== Mus musculus Rgs22 Regulator of G-protein signaling 22 [G3UYX5] ==

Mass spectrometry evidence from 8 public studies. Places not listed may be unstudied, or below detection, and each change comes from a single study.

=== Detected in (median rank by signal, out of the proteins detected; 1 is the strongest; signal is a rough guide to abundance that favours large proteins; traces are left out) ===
- sperm; rank 1100 of 4600 (2 studies, 1000 to 1300)
- gonadal white adipocytes; rank 4700 of 7600 (1 study)
- testis; rank 5400 of 9500 (2 studies, 5300 to 5500)
- round spermatids; rank 4700 of 7000 (1 study)

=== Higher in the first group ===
- postnatal day 10 vs day 5 — oocytes isolated from mouse ovaries — 1.7-fold (n=6)
- zygotene vs leptotene spermatocytes — sorted male germ cells from mouse testis — 1.7-fold (n=3)

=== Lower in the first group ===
- Mov10l1 conditional knockout vs littermate control — testes of adult mice — quantified only in Control (n=5)